## Proteins in human FFPE rectal cancer biopsies from patients who did not respond to chemoradiotherapy (rows 1–307 of 3995)

Formalin-fixed, paraffin-embedded biopsies of locally advanced rectal adenocarcinoma were taken at diagnosis, before long-course neoadjuvant chemoradiotherapy: 50.4 Gy of pelvic radiation given with 5-fluorouracil and leucovorin. After surgery, tumour regression was graded on the Mandard scale, and these patients were non-responders (grade 3-5, meaning residual tumour beyond rare scattered cells). Proteins were extracted from deparaffinized sections, digested in gel and measured by data-independent acquisition mass spectrometry.

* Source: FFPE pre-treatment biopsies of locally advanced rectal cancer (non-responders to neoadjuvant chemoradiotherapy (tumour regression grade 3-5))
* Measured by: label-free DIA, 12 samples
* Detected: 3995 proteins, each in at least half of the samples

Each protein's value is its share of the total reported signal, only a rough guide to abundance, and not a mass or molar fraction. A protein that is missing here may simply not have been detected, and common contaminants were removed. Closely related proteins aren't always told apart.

| symbol | abundance (%) |
| --- | --- |
| H2AX/H2AC21 | 13 |
| H3-3A/H3-7 | 7.2 |
| H4C1 | 4.9 |
| POTEI/ACTB/ACTG1/… | 3.8 |
| GAPDH | 1.1 |
| S100A6 | 0.73 |
| H2BC18 | 0.7 |
| LGALS4 | 0.66 |
| VIM | 0.65 |
| AGR2 | 0.64 |
| ACTG2/ACTA1 | 0.63 |
| KRT8 | 0.57 |
| DEFA3 | 0.56 |
| KRT19 | 0.54 |
| MT-CO2 | 0.48 |
| RPS15A | 0.47 |
| HNRNPA2B1 | 0.47 |
| KRT18 | 0.45 |
| RPS4X | 0.39 |
| RPS13 | 0.38 |
| RPS27A/UBA52 | 0.37 |
| H2AC21 | 0.37 |
| RPL13 | 0.36 |
| RPS9 | 0.36 |
| MIF | 0.35 |
| ATP5F1A | 0.35 |
| PFN1 | 0.34 |
| RPL18 | 0.34 |
| FABP1 | 0.33 |
| RPL7 | 0.29 |
| LGALS3 | 0.28 |
| RPS8 | 0.27 |
| RPL8 | 0.27 |
| FCGBP | 0.27 |
| RPSA | 0.26 |
| ENO1 | 0.26 |
| PKM | 0.26 |
| RACK1 | 0.25 |
| SLC25A5/SLC25A4/SLC25A6 | 0.25 |
| TUBA4A/TUBA1C | 0.24 |
| YWHAZ | 0.24 |
| RPL35A | 0.23 |
| CKAP4 | 0.23 |
| CKB | 0.23 |
| RPL6 | 0.23 |
| RPS16 | 0.23 |
| ATP5F1B | 0.23 |
| HSPA8 | 0.23 |
| TPI1 | 0.21 |
| RPS11 | 0.21 |
| RPS2 | 0.21 |
| RPS18 | 0.21 |
| LDHA | 0.21 |
| RPL27A | 0.2 |
| H2BC11/H2BC26 | 0.2 |
| RPS26 | 0.2 |
| H2AC7/H2AC20 | 0.2 |
| PRDX2 | 0.2 |
| RPL22 | 0.2 |
| CTSD | 0.19 |
| RPS3 | 0.19 |
| RPS14 | 0.19 |
| RPL34 | 0.18 |
| RPL12 | 0.18 |
| HSPB1 | 0.18 |
| ANXA5 | 0.18 |
| PDIA3 | 0.18 |
| RPL10A | 0.18 |
| HBD | 0.18 |
| HNRNPC | 0.18 |
| RPS25 | 0.17 |
| RPL27 | 0.17 |
| CTSG | 0.17 |
| RPL15 | 0.17 |
| TAGLN2 | 0.17 |
| TAGLN | 0.17 |
| EPX | 0.17 |
| SLC25A3 | 0.17 |
| RPS6 | 0.16 |
| RPS20 | 0.16 |
| PRDX5 | 0.16 |
| COX5A | 0.16 |
| EEF1A1/EEF1A1P5 | 0.16 |
| PHB1 | 0.16 |
| GSTP1 | 0.15 |
| PRDX6 | 0.15 |
| ELANE | 0.15 |
| RPL35 | 0.15 |
| MYL6 | 0.15 |
| RPL10 | 0.15 |
| RPL19 | 0.14 |
| LYZ | 0.14 |
| ARPC4 | 0.14 |
| RPL14 | 0.14 |
| AZU1 | 0.14 |
| CFL1 | 0.14 |
| RPL7A | 0.14 |
| RPL30 | 0.14 |
| RPS7 | 0.14 |
| MDH2 | 0.13 |
| COL6A3 | 0.13 |
| ALDOA | 0.13 |
| HSPE1 | 0.13 |
| RPL13A | 0.13 |
| RPL31 | 0.13 |
| COX6C | 0.13 |
| PPP6R2 | 0.13 |
| RPS23 | 0.12 |
| SSBP1 | 0.12 |
| RPL4 | 0.12 |
| RPL29 | 0.12 |
| CA1 | 0.12 |
| RPL36 | 0.12 |
| RPS4Y1/RPS4X/RPS4Y2 | 0.12 |
| RAB11A/RAB11B | 0.12 |
| RPS28 | 0.11 |
| EEF2 | 0.11 |
| HSPD1 | 0.11 |
| LDHB | 0.11 |
| RPL23 | 0.11 |
| COL6A1 | 0.11 |
| TMEM109 | 0.11 |
| RPL18A | 0.11 |
| TUBA1C | 0.11 |
| TUBB | 0.11 |
| PPIA | 0.11 |
| ARF4 | 0.1 |
| PHB2 | 0.1 |
| HNRNPK | 0.1 |
| FGB | 0.1 |
| HNRNPU | 0.1 |
| HSP90B1 | 0.1 |
| PPIB | 0.099 |
| RPL23A | 0.098 |
| DES | 0.097 |
| ZG16 | 0.096 |
| GANAB | 0.096 |
| HSP90AB1 | 0.095 |
| TUBB4B | 0.093 |
| RPS5 | 0.092 |
| RPL36A/RPL36AL | 0.092 |
| CS | 0.092 |
| UQCRQ | 0.091 |
| S100P | 0.091 |
| HSD17B10 | 0.091 |
| RAN | 0.09 |
| PRDX1 | 0.09 |
| H2AC6 | 0.09 |
| PEBP1 | 0.09 |
| H1-4/H1-3/H1-2 | 0.09 |
| DDX39A/DDX39B | 0.089 |
| RPL5 | 0.089 |
| RPL11 | 0.089 |
| HSPA5 | 0.088 |
| IGHA1/IGHA2 | 0.087 |
| RNASE3 | 0.087 |
| PSMA1 | 0.086 |
| RPS19 | 0.086 |
| RPS3A | 0.085 |
| ETFB | 0.084 |
| ECH1 | 0.084 |
| ATP5PO | 0.083 |
| MPO | 0.08 |
| FABP5 | 0.08 |
| SNRPD3 | 0.08 |
| RAP1B/RAP1A | 0.08 |
| PARK7 | 0.08 |
| APRT | 0.079 |
| NME1/NME2 | 0.079 |
| RPS21 | 0.079 |
| PGK1 | 0.078 |
| H3-7 | 0.078 |
| ETHE1 | 0.077 |
| S100A11 | 0.077 |
| RPS6KA1 | 0.076 |
| RPL24 | 0.075 |
| ANXA2 | 0.075 |
| IGKC | 0.074 |
| PCBP1 | 0.074 |
| EEF1G | 0.073 |
| RPL9 | 0.072 |
| HNRNPD | 0.072 |
| RAC2/RAC1 | 0.072 |
| TUFM | 0.071 |
| HP | 0.071 |
| PSME1 | 0.071 |
| SH3BGRL3 | 0.071 |
| DDOST | 0.07 |
| PGAM1 | 0.07 |
| NME2 | 0.07 |
| S100A8 | 0.07 |
| ATP5MG | 0.069 |
| GOT2 | 0.069 |
| GSN | 0.069 |
| RPL3 | 0.069 |
| KRT20 | 0.069 |
| RALY | 0.068 |
| GPI | 0.068 |
| SQOR | 0.067 |
| RPL28 | 0.066 |
| TPSB2/TPSAB1 | 0.066 |
| PA2G4 | 0.065 |
| PRDX3 | 0.065 |
| ARF5 | 0.065 |
| HNRNPA1 | 0.065 |
| COTL1 | 0.064 |
| SNRPB | 0.064 |
| RPL26/RPL26L1 | 0.063 |
| LMNA | 0.063 |
| PDIA6 | 0.062 |
| UBE2N | 0.062 |
| NCL | 0.061 |
| TALDO1 | 0.061 |
| ARPC5 | 0.061 |
| LGALS1 | 0.06 |
| PCBP2 | 0.06 |
| RAB7A | 0.059 |
| H2AZ1/H2AZ2 | 0.059 |
| VDAC1 | 0.059 |
| DDT | 0.058 |
| ARPC3 | 0.058 |
| TKT | 0.057 |
| RAB2A/RAB2B | 0.057 |
| IGHG1 | 0.057 |
| YWHAE | 0.056 |
| ARHGDIB | 0.055 |
| RBMX/RBMXL1 | 0.055 |
| COX5B | 0.055 |
| XPNPEP3 | 0.055 |
| FAU | 0.055 |
| MACROH2A1 | 0.053 |
| CKMT1A | 0.053 |
| RPLP0 | 0.053 |
| CLC | 0.053 |
| HNRNPM | 0.053 |
| SELENBP1 | 0.052 |
| PIGR | 0.052 |
| AK3 | 0.052 |
| PTGES3 | 0.052 |
| SRI | 0.052 |
| GMDS | 0.052 |
| DSTN | 0.052 |
| DLST | 0.051 |
| ILF2 | 0.051 |
| TM9SF4 | 0.051 |
| PSMB1 | 0.051 |
| WDR1 | 0.05 |
| FLNA | 0.05 |
| ANXA4 | 0.05 |
| EPCAM | 0.05 |
| ITLN1 | 0.049 |
| CLIC1 | 0.049 |
| COX4I1 | 0.049 |
| SERPINA3 | 0.048 |
| H1-5 | 0.048 |
| RPS17 | 0.048 |
| TGFBI | 0.048 |
| TPP1 | 0.047 |
| SERPINA1 | 0.047 |
| TPM3 | 0.047 |
| GNG12 | 0.047 |
| CAPG | 0.046 |
| UBA1 | 0.046 |
| SRSF3 | 0.046 |
| ATP5F1D | 0.046 |
| HSPA1A/HSPA1B | 0.045 |
| RPL21 | 0.045 |
| RAB5C | 0.045 |
| SRSF2 | 0.045 |
| RPL17 | 0.045 |
| ARPC2 | 0.045 |
| UQCRC1 | 0.045 |
| APMAP | 0.044 |
| VCP | 0.044 |
| SNRPD1 | 0.044 |
| ELAVL1 | 0.044 |
| SERPINB1 | 0.044 |
| YWHAB | 0.043 |
| EIF4A1 | 0.042 |
| RAB6A | 0.042 |
| CA2 | 0.042 |
| HSP90AA1 | 0.042 |
| DDAH1 | 0.042 |
| PRG2 | 0.042 |
| APCS | 0.042 |
| HMGCS2 | 0.041 |
| ARHGDIA | 0.041 |
| MAOA | 0.041 |
| PHYKPL | 0.041 |
| IDH1 | 0.041 |
| TXN | 0.041 |
| S100A4 | 0.041 |
| HSPA1L | 0.041 |
| ACTR2 | 0.041 |
| GSS | 0.041 |
| VTN | 0.04 |
| RPS10 | 0.04 |
| SET | 0.04 |
| CTSZ | 0.04 |
| NMES1 | 0.04 |
| IGKV3-20 | 0.04 |
| HADHB | 0.04 |
| AK2 | 0.04 |
| UQCRC2 | 0.04 |
| RPL39/RPL39P5 | 0.04 |
| ARF3/ARF1 | 0.04 |
| CYCS | 0.039 |

Values are each protein's share of total measured intensity, not absolute amounts. Histones, actin and GAPDH lead the list, together with intestinal epithelial proteins such as galectin-4, AGR2, FCGBP, liver-type fatty acid-binding protein and keratins 8, 18 and 19, followed by many ribosomal proteins. Vimentin and smooth-muscle gamma-actin point to tumour stroma and bowel wall in the biopsies. Neutrophil defensin 3 comes from infiltrating neutrophils in the tissue rather than from tumour cells.